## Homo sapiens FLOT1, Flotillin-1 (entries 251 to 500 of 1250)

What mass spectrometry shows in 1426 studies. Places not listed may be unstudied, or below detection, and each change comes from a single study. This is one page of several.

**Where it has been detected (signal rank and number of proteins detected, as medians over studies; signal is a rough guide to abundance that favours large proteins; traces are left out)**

* AML blasts  rank 1100 of 5800 (2 studies, 1000 to 1200)
* SET-2 cells  rank 1100 of 5900 (1 study)
* brainstem  rank 940 of 4000 (1 study)
* N/TERT-1 keratinocytes  rank 1200 of 6900 (1 study)
* lung tumor  rank 1000 of 4700 (5 studies, 720 to 1600)
* substantia nigra  rank 1000 of 4800 (3 studies, 940 to 1400)
* meninges  rank 780 of 2800 (2 studies, 650 to 920)
* bile duct  rank 1000 of 4600 (1 study)
* internal thoracic artery endothelial cells  rank 820 of 3000 (1 study)
* kidney tubular epithelial cells  rank 1400 of 9200 (1 study)
* DAOY cells  rank 1200 of 5900 (2 studies, 990 to 1300)
* blood outgrowth endothelial cells  rank 1400 of 8300 (1 study)
* U-87 MG cells  rank 1300 of 7400 (3 studies, 1100 to 1300)
* A431 cells  rank 1200 of 6200 (4 studies, 800 to 1800)
* VCaP cells  rank 1200 of 6300 (2 studies, 930 to 1500)
* LNCaP cells  rank 1100 of 5000 (8 studies, middle half 690 to 1500)
* RPTEC/TERT1 cells  rank 870 of 3300 (2 studies, 600 to 1100)
* HFF cells infected with parasites (Toxoplasma gondii with Homo sapiens)  rank 970 of 4000 (1 study)
* brain endothelial cells  rank 1400 of 8500 (1 study)
* 293T cells (Homo sapiens with Severe acute respiratory syndrome coronavirus 2)  rank 1300 of 7600 (1 study)
* organotypic epidermis  rank 1300 of 6700 (1 study)
* MCF7 and T47D cells  rank 1300 of 7400 (1 study)
* breast  rank 1000 of 4200 (4 studies, 750 to 2000)
* renal proximal tubular epithelial cells (Homo sapiens with BK polyomavirus)  rank 1300 of 7500 (1 study)
* exocrine pancreas parenchyma  rank 770 of 2500 (1 study)
* placenta barrier model  rank 1300 of 7000 (1 study)
* cardiac fibroblasts  rank 880 of 3200 (2 studies, 660 to 1100)
* giant cell tumor of bone cells  rank 1300 of 7000 (1 study)
* NCI-H23 cells  rank 1100 of 5400 (2 studies, 1100 to 1200)
* Tig120 fibroblasts  rank 920 of 3500 (1 study)
* induced neurons  rank 1200 of 5900 (5 studies, 820 to 2300)
* UPMM2 cells  rank 860 of 3000 (1 study)
* kidney tubulointerstitium  rank 1300 of 6800 (1 study)
* aortic endothelial cells  rank 1200 of 6100 (2 studies, 1100 to 1300)
* kidney endothelial cells  rank 1500 of 8500 (1 study)
* renal proximal tubular epithelial cells  rank 1400 of 7500 (1 study)
* H4 cells  rank 1100 of 5100 (1 study)
* umbilical vein endothelial cells  rank 1200 of 5400 (5 studies, 1000 to 1500)
* hESC-derived organoids  rank 1300 of 7200 (1 study)
* lung endothelial cells  rank 1500 of 8500 (1 study)
* endometrium  rank 1000 of 4000 (1 study)
* coronary artery endothelial cells  rank 1100 of 4700 (3 studies, 480 to 1500)
* bone marrow-derived mesenchymal stromal cells  rank 410 of 650 (1 study)
* exocrine pancreas  rank 1200 of 5800 (2 studies, 930 to 1500)
* NCI-H1568 cells  rank 1300 of 7200 (1 study)
* kidney tubules  rank 1100 of 5000 (1 study)
* iPSC-derived neural cells  rank 1400 of 8300 (1 study)
* monocytes  rank 860 of 2900 (4 studies, 580 to 990)
* breast cell lines  rank 770 of 2300 (1 study)
* BJ-5ta cells  rank 1300 of 6400 (1 study)
* placental villi (Homo sapiens with Zika virus)  rank 910 of 3200 (1 study)
* K562 cells  rank 1200 of 5900 (24 studies, middle half 940 to 1700)
* liver metastasis  rank 1300 of 7000 (1 study)
* HMC3 cells  rank 1400 of 8100 (2 studies, 880 to 2000)
* alveoli  rank 600 of 1400 (1 study)
* SNU-423 cells  rank 1300 of 6600 (1 study)
* HLE-B3 cells  rank 1100 of 4600 (1 study)
* LS1034 cells  rank 1400 of 7900 (1 study)
* sensorimotor cortex  rank 920 of 3200 (1 study)
* liver endothelial cells  rank 1500 of 8400 (1 study)
* sonicate fluid  rank 850 of 2700 (1 study)
* SK-MEL-239 cells  rank 1100 of 4700 (1 study)
* SK-MEL-28 cells  rank 1700 of 11000 (1 study)
* MDA-MB-468 cells  rank 1200 of 5600 (5 studies, 730 to 1500)
* Caco-2 cells  rank 1200 of 5200 (5 studies, 950 to 1900)
* AC16 cells  rank 1300 of 6500 (2 studies, 1000 to 1600)
* CD34+ hematopoietic stem/progenitor cells  rank 1400 of 7000 (1 study)
* patient-derived tumoroids  rank 1300 of 6600 (1 study)
* hCMEC/D3 cells  rank 1200 of 5500 (2 studies, 1100 to 1300)
* uterosacral ligament  rank 490 of 870 (1 study)
* cardiac organoids  rank 1200 of 5200 (2 studies, 1000 to 1400)
* mobilized peripheral blood CD34+ cells  rank 1500 of 8300 (1 study)
* 1BR3-hTERT cells  rank 1400 of 7400 (1 study)
* articular chondrocytes  rank 1400 of 7200 (1 study)
* peripheral blood leukemia cells  rank 1200 of 5600 (3 studies, 1000 to 1300)
* H292 cells  rank 680 of 1700 (1 study)
* nasal epithelium ALI culture (Homo sapiens with Severe acute respiratory syndrome coronavirus 2)  rank 1100 of 4300 (1 study)
* iPSC-derived neurons  rank 1400 of 6800 (6 studies, 980 to 2400)
* HepG2 cells  rank 1300 of 5800 (21 studies, middle half 1100 to 2200)
* induced regulatory T cells  rank 980 of 3500 (1 study)
* Mono-Mac-6 cells  rank 1300 of 6000 (1 study)
* heart  rank 990 of 3500 (4 studies, 380 to 1400)
* HepAD38 cells  rank 1100 of 4400 (1 study)
* HMEC-1 cells  rank 970 of 3300 (1 study)
* CD4+CCR6+ T cells  rank 1200 of 5000 (1 study)
* Capan-2 cells  rank 1000 of 3600 (2 studies, 740 to 1300)
* pancreatic tumor  rank 1200 of 5100 (4 studies, 1000 to 1600)
* Expi293F cells  rank 980 of 3400 (1 study)
* SK-OV-3 cells  rank 1100 of 4400 (4 studies, 780 to 1600)
* mesenchymal stem cells  rank 1200 of 4800 (4 studies, 580 to 1300)
* Hs 578T cells  rank 1300 of 5600 (2 studies, 420 to 2100)
* peripheral blood AML blasts  rank 1300 of 5500 (1 study)
* nasal epithelium ALI culture  rank 1100 of 4300 (1 study)
* RPMI-8226 cells  rank 1200 of 4900 (3 studies, 970 to 2200)
* SCaBER cells  rank 1200 of 5400 (1 study)
* induced pluripotent stem cells  rank 1400 of 7000 (20 studies, middle half 1200 to 1600)
* myocardium  rank 900 of 2800 (1 study)
* HUVEC  rank 1300 of 6300 (6 studies, 800 to 1900)
* colon  rank 1100 of 4300 (8 studies, middle half 740 to 1200)
* astrocytes  rank 1100 of 4000 (3 studies, 720 to 1100)
* T-REx-293 cells  rank 1400 of 7100 (2 studies, 1400 to 1500)
* SW1990 cells  rank 1400 of 7000 (1 study)
* glioblastoma cells  rank 1000 of 3600 (7 studies, 100 to 3000)
* pancreatic duct-like organoids  rank 1200 of 5200 (2 studies, 970 to 1500)
* SD-1 cells  rank 1300 of 5700 (1 study)
* ERα-CALUX cells  rank 1200 of 4700 (1 study)
* hippocampal graft (Homo sapiens with Mus musculus)  rank 1500 of 7600 (1 study)
* C3A cells  rank 1000 of 3400 (1 study)
* cerebral organoids  rank 1300 of 5400 (9 studies, middle half 1000 to 1500)
* endothelial colony forming cells  rank 1600 of 8300 (1 study)
* Burkitt lymphoma tumor  rank 1200 of 4900 (1 study)
* differentiated neurons  rank 990 of 3200 (1 study)
* lung  rank 990 of 3200 (10 studies, middle half 660 to 1100)
* KMS-34 cells  rank 1200 of 4700 (1 study)
* subcutaneous adipose tissue  rank 1100 of 3900 (3 studies, 650 to 1200)
* MO3.13 cells  rank 780 of 2000 (3 studies, 430 to 1200)
* RPE1 cells  rank 1100 of 3800 (4 studies, 690 to 1700)
* bladder cancer cell lines  rank 1200 of 4900 (1 study)
* ovarian carcinoma  rank 1200 of 4400 (1 study)
* femoral artery  rank 1100 of 3600 (1 study)
* visceral adipose tissue  rank 870 of 2400 (2 studies, 720 to 1000)
* HSC-6 cells  rank 1000 of 3200 (1 study)
* hTERT RPE-1 cells  rank 1500 of 7100 (3 studies, 1000 to 1600)
* MM6 cells  rank 1400 of 5900 (1 study)
* surgical drain fluid  rank 740 of 1700 (1 study)
* prostate  rank 900 of 2500 (3 studies, 620 to 1200)
* brainstem organoids  rank 980 of 3000 (1 study)
* MDA-MB-231 cells  rank 1200 of 4500 (33 studies, middle half 910 to 1600)
* colorectal adenoma  rank 1300 of 5200 (2 studies, 850 to 1700)
* dorsolateral prefrontal cortex  rank 960 of 2800 (1 study)
* colon organoids  rank 1600 of 7500 (1 study)
* occipital cortex  rank 1100 of 3800 (1 study)
* meibomian gland carcinoma cells  rank 1100 of 3800 (1 study)
* Caki-2 cells  rank 1000 of 3300 (1 study)
* Huh7 cells (Homo sapiens with Severe acute respiratory syndrome coronavirus 2)  rank 1400 of 5900 (2 studies, 1100 to 1700)
* HAP1 cells  rank 1500 of 7000 (12 studies, middle half 1300 to 1900)
* kidney organoids  rank 1100 of 3800 (2 studies, 1100 to 1200)
* bone marrow mesenchymal stem cells  rank 1400 of 5500 (2 studies, 1200 to 1600)
* spleen  rank 1100 of 3200 (1 study)
* iPSC-derived retinal pigment epithelium  rank 1600 of 7600 (1 study)
* ECRF24 cells  rank 1100 of 3300 (1 study)
* SW620 cells  rank 1300 of 5000 (6 studies, 990 to 3200)
* breast tumor  rank 1200 of 4100 (7 studies, 960 to 1300)
* uterine fluid  rank 920 of 2400 (1 study)
* UPMM3 cells  rank 1100 of 3200 (1 study)
* fibroblasts  rank 1400 of 5700 (6 studies, 830 to 2300)
* monocyte-derived macrophages  rank 1300 of 5000 (8 studies, middle half 1200 to 1800)
* low-grade serous ovarian carcinoma cell lines  rank 1400 of 5500 (1 study)
* drain fluid  rank 730 of 1500 (1 study)
* adrenal gland  rank 1500 of 6300 (3 studies, 1200 to 1800)
* myoblasts (Homo sapiens with Zika virus)  rank 1100 of 3300 (1 study)
* MCF-7 cells  rank 1400 of 5200 (26 studies, middle half 1100 to 1700)
* fibroblastic foci  rank 990 of 2700 (1 study)
* prostate tumor orthograft (Homo sapiens with Mus musculus)  rank 1000 of 3000 (1 study)
* cultured cancer cells  rank 1700 of 8300 (1 study)
* prostate cancer cells  rank 1600 of 7100 (3 studies, 830 to 2500)
* A549 cells (Homo sapiens with Simian adenovirus Y25 with Severe acute respiratory syndrome coronavirus 2)  rank 1500 of 6400 (1 study)
* hepatic progenitor cells  rank 1100 of 3400 (1 study)
* tonsil  rank 1200 of 3600 (2 studies, 1100 to 1200)
* A549 cells (Homo sapiens with Severe acute respiratory syndrome coronavirus 2)  rank 1200 of 4100 (4 studies, 920 to 1900)
* right atrium  rank 1400 of 5200 (2 studies, 1200 to 1600)
* HEK293 Flp-In cells  rank 1800 of 8400 (1 study)
* 293T cells  rank 1400 of 5400 (2 studies, 1300 to 1500)
* liver microtissues  rank 710 of 1300 (1 study)
* amniotic fluid cells  rank 1000 of 2700 (1 study)
* Caco-2 cells (Homo sapiens with Severe acute respiratory syndrome coronavirus 2)  rank 1400 of 5100 (4 studies, 910 to 1900)
* SK-N-BE(2) cells (Homo sapiens with Human alphaherpesvirus 3)  rank 1500 of 5600 (1 study)
* iPSC-derived neuronal cells  rank 1700 of 7600 (1 study)
* conventional CD4+ T cells  rank 1100 of 3000 (1 study)
* cerebellar cortex  rank 760 of 1500 (1 study)
* dermal microvascular endothelial cells  rank 1600 of 6700 (2 studies, 740 to 2500)
* HT-29 cells  rank 1700 of 7100 (6 studies, 1300 to 4700)
* T24 cells  rank 1600 of 6400 (2 studies, 1400 to 1700)
* white matter  rank 880 of 2000 (6 studies, 430 to 1200)
* cytotrophoblast progenitor cells  rank 1100 of 2900 (1 study)
* HK-2 cells (Homo sapiens with Severe acute respiratory syndrome coronavirus 2)  rank 1300 of 4300 (1 study)
* iPSC-derived macrophages  rank 1400 of 5300 (3 studies, 810 to 1800)
* SK-BR-3 cells  rank 1500 of 5700 (2 studies, 1200 to 1800)
* melanoma tumor  rank 1000 of 2700 (1 study)
* OVCAR-3 cells  rank 1800 of 8700 (2 studies, 880 to 2800)
* NCM460 cells  rank 730 of 1300 (1 study)
* HEK293 cells  rank 1500 of 6000 (44 studies, middle half 980 to 2000)
* RKO cells  rank 1500 of 5600 (8 studies, middle half 1400 to 1700)
* iPSC-derived skeletal muscle cells  rank 680 of 1200 (1 study)
* dental pulp stem cells  rank 1300 of 4400 (1 study)
* esophageal epithelium  rank 990 of 2500 (1 study)
* OVCAR-8 cells  rank 1500 of 6000 (3 studies, 1300 to 1800)
* OVSAHO cells  rank 1400 of 5000 (1 study)
* HFF-1 cells  rank 1400 of 4700 (4 studies, 780 to 1500)
* DU145 cells  rank 1600 of 6200 (2 studies, 1300 to 1800)
* esophagus  rank 1100 of 2800 (6 studies, 850 to 1600)
* keratinocytes  rank 1300 of 4200 (3 studies, 440 to 2100)
* leukemic stem/progenitor cells  rank 1800 of 7800 (1 study)
* ML-2 cells  rank 1500 of 5800 (1 study)
* MEL202 R625G-DEG cells  rank 1800 of 7900 (1 study)
* sperm  rank 1300 of 4500 (6 studies, 690 to 2100)
* 786-O cells  rank 660 of 1100 (2 studies, 310 to 1000)
* metastatic tumor  rank 920 of 2100 (1 study)
* OMM2.3 cells  rank 1200 of 3300 (1 study)
* stem cell-derived cerebral organoids  rank 1500 of 5600 (1 study)
* RD cells  rank 1800 of 7700 (2 studies, 1300 to 2200)
* OV81.2 cells  rank 1700 of 7200 (1 study)
* JeKo-1 cells  rank 1500 of 5500 (1 study)
* intermediate monocytes  rank 1300 of 4100 (1 study)
* right atrial appendage  rank 1300 of 3900 (1 study)
* left ventricle myocardium  rank 1100 of 2700 (2 studies, 320 to 1800)
* bone marrow mesenchymal stromal cells  rank 1400 of 4800 (2 studies, 1100 to 1700)
* MIA PaCa-2 cells  rank 1500 of 5100 (13 studies, middle half 1200 to 1800)
* myoblasts  rank 1200 of 3400 (1 study)
* liver  rank 1400 of 4700 (21 studies, middle half 1200 to 1500)
* WM239A cells  rank 1700 of 7200 (1 study)
* LPS141 cells  rank 1700 of 6600 (1 study)
* NALM-6 cells  rank 1800 of 8100 (1 study)
* HaCaT cells (Homo sapiens with Human alphaherpesvirus 1)  rank 1600 of 5800 (1 study)
* HFFF2 cells (Homo sapiens with Human betaherpesvirus 5)  rank 1700 of 6800 (1 study)
* iPSC-derived myoblasts  rank 1600 of 5700 (1 study)
* white blood cells  rank 940 of 2100 (2 studies, 350 to 1500)
* colon submucosa/wall  rank 1100 of 3000 (1 study)
* fibroblasts (Homo sapiens with human cytomegalovirus)  rank 1700 of 6600 (1 study)
* MM.1S cells  rank 1500 of 5600 (8 studies, middle half 1500 to 1600)
* SNU-387 cells  rank 1600 of 6300 (2 studies, 1500 to 1800)
* urothelial tumor cells  rank 1300 of 3700 (1 study)
* PC-3 cells  rank 1700 of 6400 (9 studies, middle half 1400 to 2300)
* NCI-H1975 cells  rank 1500 of 5500 (2 studies, 810 to 2300)
* prostate cancer organoids  rank 1800 of 7100 (1 study)
* synovial fibroblasts  rank 1600 of 6000 (1 study)
* lymph node perfusate  rank 800 of 1500 (1 study)
* SW480 cells  rank 1800 of 7400 (6 studies, 1100 to 4700)
* colon mucosa  rank 1300 of 3700 (4 studies, 780 to 1400)
* bone marrow stromal stem cells  rank 1300 of 3700 (1 study)
* brown adipocytes  rank 1200 of 3100 (1 study)
* SK-N-BE(2) cells  rank 1700 of 6600 (2 studies, 1100 to 2300)
* MKL-1 cells (Homo sapiens with Merkel cell polyomavirus)  rank 1300 of 3900 (1 study)
* HT-1080 cells  rank 1700 of 6600 (4 studies, 1400 to 2300)
* HaCaT cells  rank 1500 of 4900 (6 studies, 660 to 2400)
* lung alveoli  rank 870 of 1700 (1 study)
* iPSC-derived endothelial cells  rank 1700 of 6700 (1 study)
* transplanted colon organoids  rank 1500 of 4700 (1 study)
* MCF10A cells  rank 1600 of 5600 (9 studies, middle half 1100 to 2200)
* luminal progenitor cells  rank 1600 of 5800 (1 study)
* CD34+ bone marrow cells  rank 1400 of 4100 (1 study)
* infrarenal aorta  rank 1000 of 2300 (1 study)
* CFPAC-1 cells  rank 1000 of 2200 (2 studies, 900 to 1100)
* melanoma  rank 1800 of 7300 (3 studies, 780 to 1900)
* aortic valve  rank 1300 of 3800 (1 study)
* T cells  rank 1300 of 3900 (6 studies, 1000 to 2200)
* H460 cells  rank 1500 of 4800 (2 studies, 1000 to 1900)
* MelJuSo cells  rank 1500 of 5000 (2 studies, 1400 to 1600)
* A673 cells  rank 1700 of 5900 (2 studies, 1600 to 1700)
* B cells  rank 1200 of 2900 (3 studies, 790 to 1600)